# Large ribosomal subunit protein bL21m (Mrpl21), Mus musculus

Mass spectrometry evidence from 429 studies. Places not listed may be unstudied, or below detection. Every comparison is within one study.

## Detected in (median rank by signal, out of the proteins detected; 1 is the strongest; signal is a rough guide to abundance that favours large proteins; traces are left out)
- intestinal crypts; #750 of 4100 (1 study)
- hematopoietic progenitor cells; #1400 of 6600 (1 study)
- intestinal organoids; #1200 of 5300 (2 studies, 790 to 1700)
- adipose tissue; #1400 of 6500 (1 study)
- intestinal epithelial cells; #1500 of 7300 (1 study)
- pluripotent stem cells; #1500 of 7000 (1 study)
- C2C12 myotubes; #1400 of 5300 (2 studies, 610 to 2100)
- brain endothelial cells; #1600 of 7200 (1 study)
- brown adipose tissue; #1300 of 4500 (8 studies, middle half 1200 to 1500)
- muscle-tendon junction; #1200 of 3400 (1 study)
- neuroblastoma tumor; #1900 of 8200 (2 studies, 1600 to 2100)
- J774A.1 cells; #1600 of 5900 (1 study)
- MIN6 cells; #2000 of 8300 (1 study)
- colon epithelium (Mus musculus with Citrobacter rodentium); #1700 of 6300 (1 study)
- skeletal muscle fibers; #950 of 1800 (1 study)
- jejunum; #2000 of 7600 (2 studies, 1300 to 2700)
- primary myoblasts; #1600 of 5000 (2 studies, 1400 to 1800)
- muscle stem cells; #1900 of 6900 (1 study)
- cortical cultures; #1600 of 4200 (1 study)
- mIMCD-3 cells; #1700 of 5100 (2 studies, 1000 to 2400)
- mini-oocytes; #1900 of 6000 (1 study)
- kidney tubules; #1900 of 6100 (2 studies, 1700 to 2100)
- cardiomyocytes; #1500 of 3900 (2 studies, 780 to 2300)
- BV-2 cells; #1900 of 6000 (3 studies, 1600 to 2200)
- glomerulus; #1900 of 6200 (4 studies, 980 to 3000)
- C2C12 cells; #1900 of 6100 (2 studies, 1900 to 2000)
- hepatocytes; #2000 of 6600 (3 studies, 790 to 4600)
- cardiac outflow tract; #2000 of 6200 (1 study)
- heart; #1700 of 4200 (26 studies, middle half 1400 to 1900)
- embryonic stem cells; #1800 of 4900 (25 studies, middle half 1400 to 2500)
- CD8+ T cells; #2200 of 6700 (11 studies, middle half 1800 to 2700)
- ovary; #2300 of 7900 (1 study)
- blastocyst; #1900 of 5200 (2 studies, 1400 to 2400)
- tibialis anterior muscle; #1500 of 3000 (1 study)
- heart left ventricle; #1800 of 4600 (4 studies, 660 to 2500)
- spinal cord stem cell cultures; #1900 of 4900 (1 study)
- gonadal adipose tissue; #2200 of 6400 (1 study)
- RAW264.7 cells; #2000 of 5300 (3 studies, 1500 to 2500)
- Neuro-2a cells; #2300 of 7200 (2 studies, 1500 to 3100)
- large intestine; #2300 of 7300 (1 study)
- left ventricle; #1900 of 4900 (4 studies, 1400 to 2900)
- gastrocnemius muscle; #1800 of 4000 (2 studies, 980 to 2500)
- colon; #2200 of 6100 (6 studies, 1300 to 4200)
- BMA3.1A7 cells; #2100 of 5500 (1 study)
- soleus muscle; #2000 of 4800 (5 studies, 1500 to 2400)
- Pfa1 cells; #1800 of 4100 (1 study)
- hepatoma cells; #2700 of 8600 (1 study)
- embryo; #2100 of 5400 (2 studies, 1800 to 2400)
- LM3 cells; #2200 of 5800 (1 study)
- small intestine epithelium; #1900 of 4200 (2 studies, 1400 to 2300)
- IMG microglial cells; #2600 of 7700 (2 studies, 2500 to 2700)
- activated B cells; #2600 of 7800 (2 studies, 2300 to 2900)
- B16-F10 cells; #2500 of 7400 (1 study)
- thymus; #2600 of 7900 (2 studies, 2500 to 2700)
- right ventricle; #2100 of 4900 (3 studies, 1700 to 2900)
- Hepa 1-6 cells; #2400 of 6100 (2 studies, 1200 to 3500)
- testis; #2600 of 7200 (5 studies, 670 to 5800)
- heart infarct border zone; #1600 of 2900 (1 study)
- somites; #2600 of 7500 (1 study)
- muscle; #1800 of 3500 (1 study)
- subcutaneous adipose tissue; #2900 of 8700 (1 study)
- iKras PDAC cells; #2200 of 5100 (1 study)
- liver; #2300 of 5400 (61 studies, middle half 1900 to 2800)
- subcutaneous white adipose tissue; #2400 of 6100 (3 studies, 1900 to 5200)
- tendon; #1900 of 3600 (1 study)
- primary neurons; #3000 of 9200 (1 study)
- naive CD4+ T cells; #2200 of 4500 (1 study)
- skeletal muscle; #2000 of 3700 (10 studies, middle half 1700 to 2500)
- anterior presomitic mesoderm; #2800 of 7500 (1 study)
- kidney; #2300 of 5200 (20 studies, middle half 1900 to 2600)
- gastruloids; #2300 of 5000 (1 study)
- ML-1 cells; #2700 of 7000 (1 study)
- T cells; #2700 of 6800 (2 studies, 2300 to 3000)
- cytotoxic T cells; #2700 of 6600 (5 studies, 2300 to 2800)
- hippocampal neurons; #2800 of 7300 (2 studies, 2100 to 3600)
- cortical neurons; #2500 of 5800 (4 studies, 2300 to 5100)
- small cell lung cancer cells; #2500 of 5700 (1 study)
- activated T cells; #1600 of 2300 (1 study)
- T-cell blasts; #2100 of 4100 (1 study)
- MEF cells; #2400 of 5100 (1 study)
- CD4+ T cells; #2800 of 6700 (4 studies, 2500 to 4800)
- Y1 cells; #2000 of 3400 (1 study)
- cortical cultures (Mus musculus with Human alphaherpesvirus 1); #2100 of 4100 (1 study)
- cultured microglia; #2800 of 7000 (1 study)
- visceral adipose tissue; #2700 of 6300 (2 studies, 1900 to 3400)
- muscle satellite cells; #1800 of 2700 (1 study)
- left atrium; #2500 of 5300 (2 studies, 1800 to 3100)
- pancreatic cancer cells; #2900 of 7100 (1 study)
- neural stem cells; #2800 of 6500 (2 studies, 2200 to 3300)
- posterior presomitic mesoderm; #3000 of 7400 (1 study)
- right atrium; #2600 of 5500 (2 studies, 1700 to 3400)
- blood progenitor cells; #3200 of 8300 (1 study)
- splenic red pulp macrophages; #2800 of 6400 (1 study)
- prefrontal cortex; #2500 of 5100 (1 study)
- alveolar macrophages; #2200 of 4000 (1 study)
- small intestine; #2900 of 6900 (1 study)
- spleen; #2900 of 7000 (10 studies, middle half 2500 to 3800)
- embryonic fibroblasts; #2900 of 6600 (16 studies, middle half 2400 to 3400)
- bone marrow-derived macrophages; #2800 of 6200 (7 studies, 1300 to 3500)
- osteoclasts; #2100 of 3400 (1 study)
- MH22a cells; #2800 of 6300 (1 study)
- stomach; #3100 of 7700 (3 studies, 1800 to 3300)
- primary hepatocytes; #2500 of 4900 (2 studies, 1700 to 3300)
- spleen B cells; #2800 of 5900 (2 studies)
- AML12 cells; #2300 of 4100 (3 studies, 1900 to 2500)
- pancreatic epithelial cells; #2600 of 5400 (1 study)
- calvarial osteoblasts; #2500 of 4800 (1 study)
- cancer-associated fibroblasts; #2700 of 5500 (1 study)
- activated CD4+ T cells; #2500 of 4800 (1 study)
- γδT17 cells; #2900 of 6100 (1 study)
- pre-B cells; #2000 of 3000 (2 studies)
- Hoxb8 progenitor cells; #2500 of 4800 (1 study)
- activated splenocytes; #2600 of 5000 (1 study)
- NIH-3T3 cells; #3000 of 6800 (3 studies, 2100 to 3100)
- head; #2800 of 5800 (1 study)
- NSC-34 cells; #3000 of 6300 (1 study)
- reprogrammed hepatocytes; #2300 of 3800 (1 study)
- immortalized macrophages; #2700 of 4900 (1 study)
- KP-1 cells; #2300 of 3600 (1 study)
- bone marrow; #3400 of 7600 (2 studies, 2100 to 4600)
- kidney medullary cells; #2500 of 4200 (1 study)
- olfactory bulb; #2700 of 4800 (2 studies, 1900 to 3400)
- peritoneal macrophages; #3200 of 6800 (1 study)
- full-grown oocytes; #2500 of 4200 (1 study)
- colon epithelial cells; #2700 of 4700 (5 studies, 1400 to 3500)
- cecum; #2600 of 4200 (1 study)
- Th17 cells; #2700 of 4600 (2 studies, 2100 to 3200)
- cerebellum; #3200 of 6600 (5 studies, 1700 to 3700)
- diaphragm; #3200 of 6100 (1 study)
- Ba/F3 cells; #3000 of 5300 (2 studies, 2800 to 3100)
- hippocampus; #3200 of 6000 (15 studies, middle half 2700 to 3500)
- dorsal root ganglion; #3900 of 8800 (2 studies, 3700 to 4100)
- fibroblasts; #3300 of 6400 (2 studies, 3100 to 3600)
- spermatogonia; #3200 of 5900 (2 studies, 3000 to 3500)
- nucleus accumbens; #3100 of 5400 (1 study)
- GT1-7 cells; #2600 of 3700 (1 study)
- N9 microglia; #3400 of 6300 (1 study)
- pancreatic cancer organoids; #3100 of 5100 (1 study)
- late 2-cell embryo; #3100 of 5200 (2 studies, 3000 to 3300)
- spinal cord macrophages; #4000 of 8400 (1 study)
- tenocytes; #3400 of 6200 (1 study)
- retinal progenitor cells; #3000 of 4700 (1 study)
- bone marrow pro/pre-B cells; #2800 of 4200 (1 study)
- macrophages; #3300 of 5500 (2 studies, 2900 to 3600)
- E0771 cells; #3400 of 6000 (1 study)
- intestine; #3900 of 7600 (3 studies, 2900 to 4900)
- bEnd.3 cells; #3200 of 5300 (2 studies, 2700 to 3800)
- MutuDC cells; #3600 of 6400 (1 study)
- marginal zone B cells; #3200 of 4900 (1 study)
- splenic marginal zone B cells; #3200 of 4900 (1 study)
- lung adenocarcinoma cells; #3400 of 5500 (1 study)
- preCFU-E bone marrow progenitors; #3000 of 4400 (1 study)
- colon (Mus musculus with Citrobacter rodentium); #3100 of 4700 (1 study)
- gastric epithelial cells; #3000 of 4400 (1 study)
- lung tumor; #3400 of 5500 (1 study)
- lymph node T cells; #3800 of 7000 (1 study)
- hypothalamus; #3900 of 7100 (2 studies, 3000 to 4800)
- striatum; #3900 of 7200 (4 studies, 3100 to 4700)
- glomeruli; #4600 of 9700 (1 study)
- cultured hippocampal neurons; #3100 of 4400 (1 study)
- spermatocytes; #3900 of 7000 (1 study)
- kidney glomerulus; #4400 of 8800 (1 study)
- microglia; #3900 of 6700 (4 studies, 1700 to 4800)
- MII oocytes; #3400 of 5200 (2 studies, 3400 to 3500)
- proximal colon; #3700 of 5900 (1 study)
- distal colon; #3700 of 6000 (1 study)
- brain; #3700 of 6000 (21 studies, middle half 2800 to 3800)
- late 1-cell embryo; #3500 of 5200 (2 studies, 3400 to 3500)
- thalamus; #4500 of 8800 (1 study)
- cerebral cortex; #4000 of 6900 (6 studies, 2600 to 4800)
- cortical neurons (Mus musculus with West Nile virus); #3400 of 4800 (1 study)
- retina; #4100 of 7300 (3 studies, 4000 to 4700)
- B cells; #3800 of 6000 (3 studies, 1800 to 4300)
- pancreatic islets; #4500 of 8500 (2 studies, 4300 to 4700)
- pancreas; #4200 of 7400 (2 studies, 3200 to 5200)
- CGR8 cells; #3800 of 6000 (1 study)
- B16 cells; #3700 of 5600 (1 study)
- lung; #4200 of 7000 (3 studies, 3500 to 4700)
- ileum; #3900 of 6100 (1 study)
- LLC cells; #3800 of 5500 (1 study)
- thoracic aorta; #4700 of 7900 (1 study)
- cortical astrocytes; #4400 of 6500 (1 study)
- round spermatids; #4700 of 7000 (1 study)
- Th2 cells; #4800 of 7200 (2 studies, 4700 to 5000)
- gonadal white adipocytes; #5100 of 7600 (1 study)

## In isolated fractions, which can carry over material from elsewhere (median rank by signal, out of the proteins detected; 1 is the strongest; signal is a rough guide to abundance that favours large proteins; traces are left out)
- heart, mitochondria; #550 of 3000 (1 study)
- brown adipocytes, mitochondria; #590 of 3200 (1 study)
- macrophages, ribosomes; #410 of 1400 (1 study)
- neocortex, 80S ribosomes; #530 of 2200 (1 study)
- mesothelial cells, membranes; #920 of 6000 (1 study)
- stem cells, chromatin; #940 of 4300 (1 study)
- small intestinal epithelial cells, membranes; #1200 of 6400 (1 study)
- hepatic stellate cells, membranes; #990 of 3900 (1 study)
- heart, membranes; #1000 of 3800 (2 studies, 710 to 1400)
- retina, membranes; #1100 of 4200 (1 study)
- bone marrow, membranes; #1800 of 8500 (1 study)
- embryonic stem cells, nucleus; #1800 of 6700 (1 study)

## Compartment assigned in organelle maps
- mitochondrion; cortical neurons, liver, E14TG2a cells

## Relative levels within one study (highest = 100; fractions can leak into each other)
- liver 100, kidney 10, brain 6
- kidney 100, lung 32, thymus 28
- blastocyst 100, morula 56, 8-cell embryo 38, 4-cell embryo 31, down to MII oocytes 18
- BV-2 cells 100, cultured microglia 44, microglia 10
- kidney 100, liver 87, brain 50
- heart 100, liver 51, kidney 37, skeletal muscle 37, down to lung 14
- dorsal spinal cord 100, dorsal root ganglion 89, paw skin 59, sciatic nerve 26
- fractions of 4T1 cells: motile vesicles 100, blebbisomes 61, 2800 g pellet 16, large extracellular vesicles 6, down to small extracellular vesicles 1

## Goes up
- LPS + IL-4 stimulation vs naive, in primary B cells from mouse lymph nodes, activated in culture: 2.6x (n=3)
- activated vs naive, in primary B cells from mouse lymph nodes: 1.8x (n=3)
- LPS and IL-4 (24 h) vs naive, in CD19+ B cells sorted from lymph nodes of adult C57BL/6 mice: 1.6x (n=3)
- anti-CD40 + IL-4 (40 h) vs naive, in B cells purified from lymph nodes of adult C57BL/6 mice: 1.6x (n=3)
- anti-IgM (40 h) vs naive, in B cells purified from lymph nodes of adult C57BL/6 mice: 1.9x (n=3)
- anti-IgM + anti-CD40 (40 h) vs naive, in B cells purified from lymph nodes of adult C57BL/6 mice: 2.3x (n=3)
- anti-IgM + anti-CD40 + IL-4 (40 h) vs naive, in B cells purified from lymph nodes of adult C57BL/6 mice: 1.9x (n=3)
- anti-IgM + IL-4 (40 h) vs naive, in B cells purified from lymph nodes of adult C57BL/6 mice: 1.9x (n=3)
- GATA-2 -77 enhancer mutant vs wild type, in FACS-sorted blood progenitor cells from mice: 1.6x (n=3)
- CD3/CD28 activation for 24 h vs non-stimulated, empty vector, in primary CD4+ T cells from mice transduced with an empty vector: 1.6x (n=4)
- CD3/CD28 activation for 48 h vs non-stimulated, empty vector, in primary CD4+ T cells from mice transduced with an empty vector: 1.7x (n=4)
- Ant2 knockout vs wild type, in CD8 T cells from spleen of mice: quantified only in Ant2 knockout (n=5)
- CD3/CD28 stimulation for 48 h vs not stimulated, Foxk1 knockout, in CD8+ T cells from wild-type mice: 1.5x (n=4)
- CYLD-deficient vs wild-type, day 3 of reprogramming, in mouse embryonic fibroblasts and early iPSC colonies during reprogramming with Yamanaka factors: 1.5x (n=3)
- Lonp1 siRNA knockdown (48 h) vs non-targeting siRNA, in immortalized mouse embryonic fibroblasts: 3.1x (n=3)
- Clpp knockout plus Lonp1 knockdown vs control, in immortalized mouse embryonic fibroblasts: 3.3x (n=3)
- Lonp1 siRNA knockdown vs non-targeting siRNA, both in Clpp knockout cells, in immortalized mouse embryonic fibroblasts: 2.3x (n=3)
- CLPP siRNA vs control, both treated with 1.5 mM IMT for 48 h, in mouse embryonic fibroblasts: 1.9x (n=4)
- COX10 knockout vs wild type, in gastrocnemius muscle of adult male mice: 5.5x (n=3)
- cardiac-specific Cox10 knockout vs wild type, in heart of young mice: 1.4x (n=5)
- Lrpprc knockout vs control, in Percoll-purified mitochondria from hearts of mice: 2.3x (n=3)
- 4 weeks vs 1 week of age, in kidney of C57BL/6J mice: 1.8x (n=10)
- DEN-induced tumor vs saline-treated liver, in mitochondria isolated from liver of adult C3H/HeJ mice: 1.6x (n=8)
- liver-specific Lonp1 knockout vs wild type, in liver of mice: 4.7x (n=3)
- p62 S351A knock-in vs p62 wild type, both with hepatocyte Atg7 knockout, in cytoplasmic fraction of livers from 3-month-old C57BL/6 mice: 2.1x
- p62 T352A knock-in vs p62 wild type, both with hepatocyte Atg7 knockout, in cytoplasmic fraction of livers from 3-month-old C57BL/6 mice: 1.7x
- 4F mini-oocytes (day 21) vs in vivo fully grown oocytes, in oocyte-like cells (mini-oocytes) induced in culture from mouse embryonic stem cells vs fully grown oocytes collected from ovaries of mice: 2.6x (n=3)
- 8F mini-oocytes (day 21) vs in vivo fully grown oocytes, in oocyte-like cells (mini-oocytes) induced in culture from mouse embryonic stem cells vs fully grown oocytes collected from ovaries of mice: 2.3x (n=3)
- 24 h activation with anti-CD3/CD28 vs resting, young mice, in naive CD4+ T cells purified from spleens of mice: 5.6x (n=3)
- cold (5 °C) vs thermoneutral (30 °C), 3 weeks, in subcutaneous white adipose tissue of male C57BL/6J mice: 2.7x (n=5)

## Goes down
- Myc knockout vs control, in splenic follicular B cells from mice, sorted and activated in culture with anti-IgM and IL-4 for 24 h: 1.7x (n=3)
- Compound 27 Elovl1 inhibitor (7 days) vs vehicle, in membrane fraction of bone marrow cells from INR leukemic mice co-cultured with bone marrow endothelial cells: 6.1x (n=3)
- sorafenib vs DMSO, in C2C12 mouse myotubes: 1.6x (n=3)
- Usp30 knockout vs wild type, IL-2 maintained, in in vitro activated cytotoxic T lymphocytes from mouse, maintained in IL-2: 3.6x (n=4)
- Usp30 knockout vs wild type, both restimulated with anti-CD3 for 4.5 h, in in vitro activated cytotoxic T lymphocytes from mouse, maintained in IL-2: 3.6x (n=4)
- Usp30 knockout vs wild type, both restimulated with anti-CD3 for 4.5 h plus cycloheximide, in in vitro activated cytotoxic T lymphocytes from mouse, maintained in IL-2: 4.7x (n=4)
- day 3 vs day 0 of reprogramming, wild-type, in mouse embryonic fibroblasts and early iPSC colonies during reprogramming with Yamanaka factors: 1.6x (n=3)
- 1.5 mM IMT (48 h) vs untreated control, in mouse embryonic fibroblasts: 3.2x (n=4)
- Ssbp1 knockout vs control, in ultrapure mitochondria isolated from hearts of 17-week-old mice: 1.4x (n=5)
- Polrmt knockout vs control, in Percoll-purified mitochondria from hearts of mice: 4x (n=9)
- Twnk knockout vs control, in Percoll-purified mitochondria from hearts of mice: quantified only in Twnk control (n=3)
- HPRT1 DsiRNA lipid nanoparticles vs no lipid nanoparticles, wild type, in liver of mice: 3.4x (n=3)
- IMT vs vehicle, both on a chow diet, in liver tissue of adult male C57BL/6N mice on a chow diet: 4.2x (n=3)
- IMT vs vehicle, both on a high-fat diet, in liver tissue of adult male C57BL/6N mice on a high-fat diet: 5.2x (n=3)
- IMT vs vehicle, both on a chow diet, in ultrapure mitochondria isolated from liver of adult male C57BL/6N mice on a chow diet: 3.2x (n=3)
- IMT vs vehicle, both on a high-fat diet, in ultrapure mitochondria isolated from liver of adult male C57BL/6N mice on a high-fat diet: 2.8x (n=3)
- hepatocyte-specific Atg7 knockout vs control, in cytoplasmic fraction of livers from 3-month-old C57BL/6 mice: 1.6x
- IgE and IL-4 vs untreated, in cultured primary mouse mast cells: 1.7x (n=4)
- postnatal day 15 vs day 10, in oocytes isolated from mouse ovaries: 2.9x (n=6)
- CAG-TFAM overexpression vs control, in skeletal muscle of C57BL/6N mice: 2.5x (n=4)
- high-fat diet in low responders vs control diet, in subcutaneous white adipose tissue of adult male C57BL/6 mice: 1.9x (n=5)

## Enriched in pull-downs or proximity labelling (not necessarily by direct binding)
- Twinkle-APEX2 vs empty vector, in APEX2 proximity-labelling streptavidin pull-downs from mouse C2C12 myoblasts: quantified only in Twinkle-APEX2 (n=3)
- Mta3-FLAG pull-down vs untagged control pull-down, in anti-FLAG pull-downs from nuclear extracts of mouse E14 embryonic stem cells: quantified only in Mta3 bait (n=3, technical repeats)
- EU-labelled vs no-EU control, 6 h of NANOG degradation, in EU-RNA click-chemistry pull-downs from mouse embryonic stem cells: quantified only in EU 6 h (n=3)
- Tfam-FLAG vs wild-type anti-FLAG pull-down, high-salt buffer, in anti-FLAG pull-downs from crude mitochondria of heart of 13-week-old mice: quantified only in FLAG high salt (n=4)
- HA ribosome pull-down vs control without HA, sham surgery, in TRAP eluates from hearts of RiboTag mice: 8.7x (n=4)
- HA ribosome pull-down vs control without HA, after transverse aortic constriction, in TRAP eluates from hearts of RiboTag mice: 9.5x (n=4)
- HRP-coated E. coli phagosome labeling vs unlabeled E. coli control, in phagosome lumen proximity-labeling pull-downs from immortalized mouse bone marrow-derived macrophages: quantified only in HRP E. coli (n=3)
- Biotin-pd7SK pull-down vs scrambled Biotin-scr control, in streptavidin pull-downs with biotinylated RNA oligonucleotides from lysate of mouse NSC-34 cells: quantified only in 7SK pull-down (n=3)
- SSBP1 antibody vs PABPC1 antibody, in antibody-guided proximity-labeling pull-downs from mouse RAW264.7 macrophage cells: 2.7x (n=3)

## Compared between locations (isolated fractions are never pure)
- MoVes vs small EVs, in extracellular vesicles from mouse 4T1 breast cancer cells: 110x higher (n=3)
- MoVes vs large EVs, in extracellular vesicles from mouse 4T1 breast cancer cells: 15x higher (n=3)
- kidney vs brain, in Mus musculus: 2x higher (n=2)
- liver vs brain, in Mus musculus: 16x higher (n=2)
- liver vs brain, in Mus musculus: 1.7x higher (n=2)
- lung vs kidney, in Mus musculus: 3.3x lower (n=3)
- pDC vs cDC1, in Mus musculus: 1.6x lower (n=4)
- TIS vs parental cell lysate, in Mus musculus T-cell blasts: quantified only in CD4 T cells (n=3)
- exosomes vs parental cell lysate, in Mus musculus T-cell blasts: quantified only in CD8 T cells (n=3)
- tendon vs muscle-tendon junction, in soleus muscle of mice, dissected into parts: 2.2x lower (n=4)